**TG 22:2_38:2**

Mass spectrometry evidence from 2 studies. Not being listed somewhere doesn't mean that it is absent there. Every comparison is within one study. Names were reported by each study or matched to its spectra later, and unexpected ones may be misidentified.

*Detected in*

* liver (Mus musculus) | 1 study
* liver tumor (Mus musculus) | 1 study

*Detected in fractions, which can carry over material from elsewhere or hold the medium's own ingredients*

* SH-SY5Y cells, endolysosomes (Homo sapiens) | 1 study

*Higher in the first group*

* high fat diet vs control diet, both PBS injected, in liver of adult male C57BL/6N mice: 6.1× (n=4)